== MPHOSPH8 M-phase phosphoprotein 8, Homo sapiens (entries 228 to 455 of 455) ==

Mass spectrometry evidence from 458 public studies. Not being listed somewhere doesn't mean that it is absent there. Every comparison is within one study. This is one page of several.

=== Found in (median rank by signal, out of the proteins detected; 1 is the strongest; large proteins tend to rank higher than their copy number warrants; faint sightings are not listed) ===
Mono-Mac-6 cells: #3600 of 6000 (1 study)
MelJuSo cells: #3800 of 6700 (1 study)
iPSC-derived macrophages: #4500 of 9100 (1 study)
mesenchymal stem cells: #3900 of 6900 (2 studies)
EOL-1 cells: #3600 of 5900 (1 study)
HepG2 cells: #4200 of 8000 (8 studies, middle half 3900 to 4400)
MDA-MB-231 cells: #3900 of 7000 (8 studies, middle half 3600 to 4000)
U-87 MG cells: #4200 of 7900 (2 studies, 4000 to 4400)
medulloblastoma: #4100 of 7700 (2 studies, 4000 to 4200)
iPS cells: #4000 of 7100 (2 studies, 2700 to 5200)
bone marrow plasma cells: #3600 of 5900 (1 study)
medulloblastoma tumor: #4300 of 8300 (1 study)
HL-60 cells: #3500 of 5500 (2 studies, 3400 to 3600)
A2780 cells: #4100 of 7600 (2 studies, 3900 to 4400)
stem cell-derived cerebral organoids: #3500 of 5600 (1 study)
mammary xenograft tumor (Homo sapiens with Mus musculus): #4300 of 8100 (1 study)
fibroblasts (Homo sapiens with Murine respirovirus): #4100 of 7300 (1 study)
A431 cells: #4300 of 8000 (2 studies, 3300 to 5200)
mobilized peripheral blood CD34+ cells: #4400 of 8300 (1 study)
brain microvascular endothelial cells: #3800 of 6300 (2 studies, 3200 to 4400)
iPSC-derived neurons: #4300 of 8100 (3 studies, 3800 to 5100)
A673 cells: #3800 of 6300 (1 study)
A-498 cells: #4100 of 7400 (1 study)
induced neurons: #4200 of 7600 (3 studies, 3200 to 5500)
HUVEC-CS cells: #3700 of 5900 (1 study)
KM12L4a cells: #3600 of 5600 (1 study)
NCI-H1975 cells: #4300 of 7900 (1 study)
NB1 cells: #4400 of 8300 (2 studies, 4000 to 4800)
patient-derived tumoroids: #4000 of 6600 (1 study)
MDA-MB-468 cells: #5100 of 11000 (1 study)
SK-MEL-28 cells: #5100 of 11000 (1 study)
Flp-In T-REx 293 cells: #4500 of 8300 (1 study)
A549 cells (Homo sapiens with Influenza B virus): #3600 of 5300 (1 study)
SK-MEL-147 cells: #4400 of 8000 (1 study)
MM6 cells: #3800 of 5900 (1 study)
KM12SM cells: #4000 of 6700 (1 study)
A549 cells (Homo sapiens with Simian adenovirus Y25 with Severe acute respiratory syndrome coronavirus 2): #4000 of 6400 (1 study)
SK-N-BE(2) cells: #3700 of 5600 (1 study)
skin fibroblasts: #4300 of 7300 (2 studies, 3600 to 4900)
pancreatic cancer cells: #4000 of 6300 (3 studies, 2400 to 4000)
iPSC-derived endothelial cells: #4100 of 6700 (1 study)
Kasumi-1 cells: #3900 of 5900 (1 study)
SW1990 cells: #4200 of 7000 (1 study)
KM12C cells: #4200 of 6800 (1 study)
leukemic stem/progenitor cells: #4500 of 7800 (1 study)
HFFF2 cells: #4200 of 6700 (1 study)
H460 cells: #4200 of 6500 (1 study)
bone marrow mesenchymal stem cells: #4300 of 7100 (1 study)
colon cancer cells: #4100 of 6100 (1 study)
HFFF2 cells (Homo sapiens with Human betaherpesvirus 5): #4300 of 6800 (1 study)
osteosarcoma cells: #4400 of 7100 (1 study)
GP2d cells: #4200 of 6200 (1 study)
HUVEC: #4900 of 8500 (3 studies, 4000 to 5600)
colon organoids: #4600 of 7500 (1 study)
skin tumor: #4300 of 6500 (1 study)
osteoblasts: #4500 of 7100 (1 study)
iPSC-derived microglia: #4300 of 6500 (1 study)
HEK293 Flp-In cells: #4900 of 8400 (1 study)
SKM-1 cells: #4200 of 6000 (1 study)
CD8+ CAR-T cells: #4300 of 6400 (1 study)
fibroblasts (Homo sapiens with human cytomegalovirus): #4400 of 6600 (1 study)
LS174T cells: #4200 of 6000 (1 study)
dermal fibroblasts: #4300 of 6400 (3 studies, 3300 to 5400)
iPSC-derived cardiac cells: #4500 of 6800 (1 study)
BJ-5ta cells: #4300 of 6400 (1 study)
MD55A3 cells: #4700 of 7700 (1 study)
enteroids: #4300 of 6300 (1 study)
glioblastoma cells: #5100 of 8700 (2 studies, 4000 to 6200)
OECM-1 cells: #4500 of 6700 (1 study)
IMR-90 cells: #4700 of 7500 (1 study)
BLM cells: #4900 of 7700 (1 study)
1BR3-hTERT cells: #4800 of 7400 (1 study)
transplanted colon organoids: #4600 of 6700 (1 study)
EBC-1 cells: #4700 of 7100 (1 study)
metastatic pancreatic ductal adenocarcinoma tumor: #4700 of 7000 (1 study)
iPSC-derived midbrain progenitor cells: #4600 of 6700 (1 study)
pancreatic neuroendocrine neoplasm: #4800 of 7000 (1 study)
LPS141 cells: #5200 of 8200 (1 study)
cholangiocytes: #4900 of 7500 (1 study)
colorectal tumor: #5100 of 8000 (2 studies, 4100 to 6200)
SK-MEL-2 cells: #5200 of 8000 (1 study)
WM239A cells: #4900 of 7200 (1 study)
retinal pigment epithelium: #4900 of 7100 (1 study)
valve interstitial cells: #5100 of 7600 (1 study)
aortic endothelial cells: #5500 of 8600 (1 study)
neural stem cells: #5600 of 8400 (2 studies, 4600 to 6600)
brain endothelial cells: #5800 of 8500 (1 study)
endothelial colony forming cells: #5700 of 8300 (1 study)
ovarian tumor: #6000 of 8900 (1 study)

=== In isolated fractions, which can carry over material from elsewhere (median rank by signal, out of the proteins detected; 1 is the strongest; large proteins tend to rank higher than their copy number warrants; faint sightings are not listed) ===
Huh7 cells, nucleus: #590 of 4200 (1 study)
RPE1 cells, chromatin: #710 of 4600 (1 study)
HEK293F cells, nucleus: #960 of 5100 (1 study)
U2OS cells, chromatin: #840 of 3600 (2 studies, 770 to 900)
HEK293 cells, chromatin: #1100 of 4500 (1 study)
fibroblasts, nucleus (Homo sapiens with Murine respirovirus): #1800 of 6600 (1 study)
fibroblasts, nucleus: #1800 of 6600 (1 study)

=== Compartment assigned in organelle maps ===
nucleus: NCI-H1568 cells, NCI-H2009 cells, NCI-H727 cells, HEK293 cells, SGBS preadipocytes, iNeurons
chromatin: U2OS cells, A549 cells

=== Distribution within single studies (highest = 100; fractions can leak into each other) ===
MDA-MB-453 cells 100, HCC1937 cells 71, HCC1599 cells 69, MDA-MB-231 cells 62, down to HCC2157 cells 46
OCI-AML2 cells 100, HEL92.1.7 cells 88, SIG-M5 cells 88, MM1 cells 88, down to UT-7 cells 33
KYSE-270 cells 100, SU.86.86 cells 60, COR-L24 cells 58, TT cells 48
induced pluripotent stem cells 100, iPSC-derived endothelial cells 26, HUVEC 22
Jurkat cells 100, HEK293T cells 74, CAL-33 cells 60, SK-N-AS cells 47
HLE cells 100, PH5CH hepatocytes 85, Hep3B cells 78, SNU-182 cells 74, down to HepG2 cells 40
AsPC-1 cells 100, HPAC cells 90, MIA PaCa-2 cells 73, PANC-1 cells 69, down to Panc 10.05 cells 41
HLE cells 100, PH5CH-LTm cells 92, PH5CM-LTb1 cells 86, PH5CH cells 84, down to HepG2 cells 40
fractions of neural stem cells: nucleus 100, whole 11, cytosol 6

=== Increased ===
surgically resected breast tissue from patients with triple-negative breast cancer; triple-negative breast tumor vs matched adjacent non-tumor tissue: 1.8× (n=9)
human HT-1080 cells; PSTK knockout vs wild type: 1.9× (n=5)
laser-microdissected inner epidermis (excluding stratum corneum) of human skin biopsies; lesional vs non-lesional skin of psoriasis patients: 3.9× (n=8)
human NGN3-inducible iPSC-derived neurons (NGN3m line) differentiated in culture; day 5 vs day 0 of doxycycline-induced NGN3 differentiation: 1.9× (n=3)
human Ff-I01 iPSCs differentiated into hepatocyte-like cells in 2D culture; day 7 of differentiation vs day 0 iPSCs: 1.7× (n=3)
human Ff-I01 iPSCs differentiated into hepatocyte-like cells in 2D culture; day 11 of differentiation vs day 0 iPSCs: 1.4× (n=3)
human K029A melanoma cells; chronic BRAF-inhibitor resistant vs parental, both DMSO-treated: 1.6× (n=3)
human MCF-7 breast cancer cells FACS-sorted from 3D spheroids; co-culture with neural progenitor cells vs spheroids alone: 1.6× (n=4)
human SH-SY5Y neuroblastoma cells; retinoic acid (7 days) vs vehicle: quantified only in RA 7 d (n=3)
human U937 promonocytic cells; DON vs untreated: 1.3× (n=3)

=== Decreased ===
10-week cortical organoids differentiated from human induced pluripotent stem cells vs human induced pluripotent stem cells (UCLiOO017-A-1 line); cortical organoids (IDMA medium) vs undifferentiated iPSCs: 2.6× (n=3)
human HEK293T cells; MG132 vs DMSO in cysteine-free medium: 1.8× (n=4)
NP-40-soluble fraction of human IMR90 lung fibroblasts; replicative senescent vs proliferative, both ATP-supplemented: 1.9× (n=4)
proliferative early-passage human IMR90 lung fibroblasts; Inflachromene (5 days) vs untreated: 1.7× (n=3)
H9 human embryonic stem cells differentiating into induced neurons by NGN2 induction; day 1 vs day 0 of neuronal differentiation: 1.7× (n=2)
H9 human embryonic stem cells differentiating into induced neurons by NGN2 induction; day 2 vs day 0 of neuronal differentiation: 1.7× (n=2)
H9 human embryonic stem cells differentiating into induced neurons by NGN2 induction; day 4 vs day 0 of neuronal differentiation: 1.5× (n=2)
H9 human embryonic stem cells differentiating into induced neurons by NGN2 induction; day 6 vs day 0 of neuronal differentiation: 1.6× (n=2); this study has 3 more such comparisons
human iPSC-derived cells carrying doxycycline-inducible NGN2, cultured feeder-free; day 7 of neuronal induction vs undifferentiated iPSCs: 1.6× (n=3)
human iPSC-derived cells carrying doxycycline-inducible NGN2, cultured feeder-free; day 14 of neuronal induction vs undifferentiated iPSCs: 1.7× (n=3)
human iPSC-derived endothelial cells vs human induced pluripotent stem cells; iPSC-derived endothelial cells (day 21) vs undifferentiated iPSCs: 3.3× (n=3)
human KOLF2.1J iPSCs differentiated into neurons in culture; day 10 of neuronal differentiation vs undifferentiated iPSCs: 2× (n=5)
human KOLF2.1J iPSCs differentiated into neurons in culture; day 14 of neuronal differentiation vs undifferentiated iPSCs: 2× (n=5)
human KOLF2.1J iPSCs differentiated into neurons in culture; day 21 of neuronal differentiation vs undifferentiated iPSCs: 2× (n=5)
human Ff-I01 iPSCs differentiated into hepatocyte-like cells in 2D culture; day 21 of differentiation vs day 0 iPSCs: 1.8× (n=3)
human LNCaP cells grown in charcoal-stripped serum medium; 10 nM R1881 vs ethanol vehicle: 1.8× (n=3)
human LNCaP cells; compound T (48 h) vs DMSO: 1.5× (n=3)
human MDA-MB-231 breast cancer cells; palbociclib (7 days) vs DMSO, in serum-containing medium: 1.3× (n=2)
human MDA-MB-231 breast cancer cells; palbociclib (7 days) vs DMSO, serum-free medium for the last 24 h: 1.4× (n=3)
primary human myotubes differentiated in culture from skeletal muscle myoblasts in serum-free medium; IGF1 supplementation vs none, day 8 of differentiation: 2.2× (n=4)
pancreatic cells differentiated in vitro from human embryonic stem cell line HUES8; day 59 duct-like organoids vs day 13 pancreatic progenitors: 1.3× (n=3)
human ReNcell neural stem cells differentiated into neurons; day 8 vs day 0 of neuronal induction, 2D culture: 1.3× (n=2)
human ReNcell neural stem cells differentiated into neurons; day 18 vs day 0 of neuronal induction, 2D culture: 1.5× (n=2)
human ReNcell neural stem cells differentiated into neurons; day 18 vs day 0 of neuronal induction, 3D culture: 1.4× (n=2)
in vitro differentiated human SGBS adipocytes; 10 µM TBBPS vs DMSO (8 days): 1.6× (n=4)
human SK-N-BE2 neuroblastoma cells expressing Cas9; MPP8 knockout vs non-targeting control: quantified only in NTC control (n=3)
human U251 glioblastoma cells under continuous temozolomide treatment; temozolomide for 6 days vs untreated: 2.2× (n=5)
human U251 glioblastoma cells under continuous temozolomide treatment; temozolomide for 10 days vs untreated: 1.7× (n=5)
human WERI-RB1 retinoblastoma cells; etoposide-resistant WERI-ETOR vs parental WERI-RB1: 1.9× (n=5)

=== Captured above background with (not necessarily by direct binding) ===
immunoprecipitates from human chronic lymphocytic leukemia cells vs immunoprecipitates from human B-cell lysates; TCL1A antibody pull-down vs IgG isotype control: quantified only in CLL TCL1A IP (n=3)
anti-FLAG pull-downs from human DU145 cells; SpCas9-Flag pull-down vs negative control pull-down: 2.8× (n=3)
anti-IGF2BP3 or control IgG immunoprecipitates from human HCT116 cells; anti-IGF2BP3 pull-down with RNase wash vs control IgG, DMSO vehicle: quantified only in IGF2BP3 DMSO RNase (n=3)
human HEK293T cells, nucleus proximity-labeling samples; BmTyr with Cu labeling vs untransfected: quantified only in BmTyr Cu (n=3)
streptavidin pull-downs of biotinylated proteins from human HEK293T cells; N-terminal BirA-PAX3-FOXO1 proximity labelling vs BirA alone: 2.4× (n=4)
StcE E447D mucin pull-downs from human K562 leukemia cell lysate vs human K562 leukemia cell lysate; StcE E447D pull-down vs unenriched lysate: 7× (n=3)
streptavidin pull-downs after antibody-targeted ProtA-Turbo biotinylation in human MCF7 cells; H3K9me3-targeted ProtA-Turbo vs IgG-targeted control: 2.8× (n=3)
anti-IgG, anti-CXXC1 and anti-SETD1 immunoprecipitations from human multiple myeloma cells; CXXC1 pull-down vs IgG control: quantified only in CXXC1 IP (n=4)
streptavidin pull-downs after antibody-targeted ProtA-Turbo biotinylation in human U937 cells; H3K9me3-targeted ProtA-Turbo vs IgG-targeted control: 2.5× (n=3)
RNA pull-downs from nuclear extracts of human umbilical vein endothelial cells (HUVEC); HIF1α-AS1 RNA pull-down vs control RNA pull-down: quantified only in HIF1α-AS1 RNA (n=5)

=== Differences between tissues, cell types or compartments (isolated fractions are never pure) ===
Homo sapiens CD4+ T cells; nucleus vs cytosol, resting cells: 8.2× higher (n=3)
Homo sapiens cultured cells; nucleus vs cytoplasm in mock-infected cells: quantified only in mock nucleus (n=4)
Homo sapiens; HepG2 cells vs PH5CH hepatocytes: 2.1× lower (n=3)
Homo sapiens; HUVECs vs iPSCs: 3.6× lower (n=3)
Homo sapiens; hiPS cells vs HEK293 cells, both carrying inducible KRAB-dCas9: 2.9× lower (n=3)
human neural stem cells; nucleus vs whole cell input: 6.7× higher (n=4)
human neural stem cells; nucleus vs cytosol: 12× higher (n=4)
Homo sapiens; RKO cells vs iPSCs: 1.7× higher (n=3)

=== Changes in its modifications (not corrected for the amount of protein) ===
S126 phosphorylation (Q99549): human SU-DHL-4 cells; additional 10% serum (10 min) vs untreated: 7.3× higher (n=4)
S136 phosphorylation (Q99549): human HCT116 cells; Salmonella infection (2 h) vs uninfected: 1.7× higher (n=3)
S136 phosphorylation (Q99549): human OVCAR5 ovarian cancer cells; cisplatin for 24 h vs untreated, V5 control cells: 1.7× higher (n=4)
S136 phosphorylation (Q99549): human OVCAR5 ovarian cancer cells; cisplatin for 24 h vs untreated, V5-CT45 cells: 2.3× higher (n=4)
S136 phosphorylation (Q99549): human RPE-1 retinal pigment epithelial cells; DYRK1A(WT)-SFB overexpression vs parental: 2.1× higher (n=4)
S136 phosphorylation (Q99549): human RPE-1 retinal pigment epithelial cells; kinase-dead DYRK1A(K188R)-SFB vs wild-type DYRK1A-SFB overexpression: 2.1× lower (n=4)
S136 phosphorylation (Q99549): human SW837 colorectal cancer cells; MRTX1257 (72 h) vs DMSO: 1.7× higher (n=4)
S138 phosphorylation (Q99549): human HCT116 cells; Salmonella infection (2 h) vs uninfected: 1.7× higher (n=3)
S138 phosphorylation (Q99549): human OVCAR5 ovarian cancer cells; cisplatin for 24 h vs untreated, V5 control cells: 1.7× higher (n=4)
S138 phosphorylation (Q99549): human OVCAR5 ovarian cancer cells; cisplatin for 24 h vs untreated, V5-CT45 cells: 2.8× higher (n=4)
S138 phosphorylation (Q99549): human RPE-1 retinal pigment epithelial cells; DYRK1A(WT)-SFB overexpression vs parental: 1.9× higher (n=4)
S138 phosphorylation (Q99549): human RPE-1 retinal pigment epithelial cells; kinase-dead DYRK1A(K188R)-SFB vs wild-type DYRK1A-SFB overexpression: 2.6× lower (n=4)
S149 phosphorylation (Q99549): human pluripotent stem cells differentiating into cerebral organoids; 8 days vs 0 min of differentiation: 1.5× lower (n=4)
S164 phosphorylation (Q99549): human 59M ovarian cancer cells; CT45 siRNA vs control siRNA, untreated: 2.6× lower (n=4)
S164 phosphorylation (Q99549): human 59M ovarian cancer cells; CT45 siRNA vs control siRNA, carboplatin: 3.9× lower (n=4)
S164 phosphorylation (Q99549): human HaCaT cells; 10% serum (10 min) vs untreated: 3.2× lower (n=4)
S164 phosphorylation (Q99549): human OVCAR5 ovarian cancer cells; cisplatin for 24 h vs untreated, V5 control cells: 2× lower (n=4)
S164 phosphorylation (Q99549): human OVCAR5 ovarian cancer cells; cisplatin for 24 h vs untreated, V5-CT45 cells: 2.4× lower (n=4)
S164 phosphorylation (Q99549): human retinal pigment epithelial cells; USP7 inhibitor (4 h) vs untreated: 1.3× lower (n=2)
S164 phosphorylation (Q99549): human retinal pigment epithelial cells; okadaic acid vs untreated: 1.4× lower (n=3)
S164 phosphorylation (Q99549): human SW-480 colorectal adenocarcinoma cells; LB-100 (4 µM, 12 h) vs untreated: 2× lower (n=4)
S192 phosphorylation (Q99549): human OVCAR5 ovarian cancer cells; cisplatin for 24 h vs untreated, V5-CT45 cells: 2.4× lower (n=4)
S204 phosphorylation (Q99549): human SW-480 colorectal adenocarcinoma cells; LB-100 (4 µM, 12 h) vs untreated: 2.9× higher (n=4)
S279 and/or S284 phosphorylation (Q99549): human 59M ovarian cancer cells; CT45 siRNA vs control siRNA, carboplatin: 1.5× lower (n=4)
S316 phosphorylation (Q99549): human OVCAR5 ovarian cancer cells; cisplatin for 24 h vs untreated, V5 control cells: quantified only in V5 cisplatin 24h (n=4)
S319 phosphorylation (Q99549): human HCT116 cells; Salmonella infection (30 min) vs uninfected: 1.5× higher (n=3)
S319 phosphorylation (Q99549): human OVCAR-8 ovarian cancer cells; brigatinib (2.5 µM, 24 h) vs untreated: 1.3× higher (n=3)
S319 phosphorylation (Q99549): human PANC-1 pancreatic carcinoma cells; vvDD-IL2 vaccinia virus infection vs mock: 1.4× higher (n=4)
S319 phosphorylation (Q99549): differentiated human SGBS adipocytes at day 12; 2 µM rosiglitazone vs solvent control: 2.3× lower (n=4)
S319 phosphorylation (Q99549): differentiated human SGBS adipocytes at day 12 vs human SGBS preadipocytes; differentiated adipocytes (solvent) vs preadipocytes: 2.6× higher (n=4)
S371 phosphorylation (Q99549): human skin-derived mast cells cultured from skin; SCF (30 min) vs untreated: quantified only in SCF 30 min (n=3)
S371 phosphorylation (Q99549): human skin-derived mast cells cultured from foreskin tissue; SCF (30 min) vs untreated: quantified only in SCF 30 min (n=3)
S392 phosphorylation (Q99549): human Jurkat T cells; activation for 15 min vs unstimulated: 2.2× higher (n=3)
S392 phosphorylation (Q99549): human retinal pigment epithelial cells; USP7 inhibitor (4 h) vs untreated: 1.4× lower (n=2)
S392 phosphorylation (Q99549): human retinal pigment epithelial cells; okadaic acid vs untreated: 1.4× lower (n=3)
S400 phosphorylation (Q99549): human PANC-1 pancreatic carcinoma cells; vvDD-IL2 vaccinia virus infection vs mock: 1.6× higher (n=4)
S403 phosphorylation (Q99549): human HaCaT cells; 10% serum (10 min) vs untreated: 51× lower (n=4)
S403 phosphorylation (Q99549): human OVCAR5 ovarian cancer cells; cisplatin for 24 h vs untreated, V5-CT45 cells: 2.2× lower (n=4)
S403 phosphorylation (Q99549): differentiated human SGBS adipocytes at day 12; 2 µM rosiglitazone vs solvent control: 1.7× lower (n=4)
S403 phosphorylation (Q99549): differentiated human SGBS adipocytes at day 12 vs human SGBS preadipocytes; differentiated adipocytes (solvent) vs preadipocytes: 2.4× higher (n=4)
S51 phosphorylation (Q99549): human 59M ovarian cancer cells; CT45 siRNA vs control siRNA, untreated: 3× lower (n=4)
S51 phosphorylation (Q99549): human 59M ovarian cancer cells; CT45 siRNA vs control siRNA, carboplatin: 1.7× lower (n=4)
S51 phosphorylation (Q99549): washed blood platelets from healthy adult volunteers; CRP-XL (10 µg/ml, 5 min) vs resting: 1.3× lower (n=5)
S51 phosphorylation (Q99549): human retinal pigment epithelial cells; okadaic acid vs untreated: 1.3× lower (n=3)
S51 phosphorylation (Q99549): human RPE-1 retinal pigment epithelial cells; DYRK1A(WT)-SFB overexpression vs parental: 1.3× higher (n=4)
S51 phosphorylation (Q99549): human RPE-1 retinal pigment epithelial cells; kinase-dead DYRK1A(K188R)-SFB vs wild-type DYRK1A-SFB overexpression: 1.4× lower (n=4)
S51 phosphorylation (Q99549): differentiated human SGBS adipocytes at day 12; 2 µM rosiglitazone vs solvent control: 2.7× higher (n=4)
S51 phosphorylation (Q99549): differentiated human SGBS adipocytes at day 12 vs human SGBS preadipocytes; differentiated adipocytes (solvent) vs preadipocytes: 3.7× lower (n=4)
S51 phosphorylation (Q99549): human SW-480 colorectal adenocarcinoma cells; LB-100 (4 µM, 12 h) vs untreated: 1.8× lower (n=4)
S85 phosphorylation (Q99549): human OVCAR5 ovarian cancer cells; cisplatin for 24 h vs untreated, V5-CT45 cells: 2.6× lower (n=4)
S85 phosphorylation (Q99549): differentiated human SGBS adipocytes at day 12; 2 µM rosiglitazone vs solvent control: 13× higher (n=4)
S85 phosphorylation (Q99549): differentiated human SGBS adipocytes at day 12 vs human SGBS preadipocytes; differentiated adipocytes (solvent) vs preadipocytes: 13× lower (n=4)
S85 phosphorylation (Q99549): human SW-480 colorectal adenocarcinoma cells; LB-100 (4 µM, 12 h) vs untreated: 1.5× lower (n=4)
S85 phosphorylation (Q99549): human SW837 colorectal cancer cells; MRTX1257 (72 h) vs DMSO: 1.7× lower (n=4)
T385 phosphorylation (Q99549): human BL-2 Burkitt lymphoma cells; 30 min anti-IgM stimulation vs unstimulated, both with DMSO solvent: 1.8× lower (n=2)
T385 phosphorylation (Q99549): human cardiac myocytes (HCM) in culture; 10% serum (10 min) vs untreated: 20× higher (n=4)
T385 phosphorylation (Q99549): human ML-1 cells; 10% serum (10 min) vs untreated: 81× higher (n=4)
T385 phosphorylation (Q99549): human PANC-1 pancreatic carcinoma cells; vvDD-IL2 vaccinia virus infection vs mock: 1.4× lower (n=4)
T401 phosphorylation (Q99549): human PANC-1 pancreatic carcinoma cells; vvDD-IL2 vaccinia virus infection vs mock: 1.5× higher (n=4)
T410 phosphorylation (Q99549): human PANC-1 pancreatic carcinoma cells; vvDD-IL2 vaccinia virus infection vs mock: 1.8× higher (n=4)
T454 phosphorylation (Q99549): human BL-2 Burkitt lymphoma cells; 30 min anti-IgM stimulation vs unstimulated, both with DMSO solvent: 2.1× lower (n=2)
T454 phosphorylation (Q99549): human PANC-1 pancreatic carcinoma cells; vvDD-IL2 vaccinia virus infection vs mock: 1.5× lower (n=4)
T84 phosphorylation (Q99549): differentiated human SGBS adipocytes at day 12; 2 µM rosiglitazone vs solvent control: 10× higher (n=4)
T84 phosphorylation (Q99549): differentiated human SGBS adipocytes at day 12 vs human SGBS preadipocytes; differentiated adipocytes (solvent) vs preadipocytes: 8.3× lower (n=4)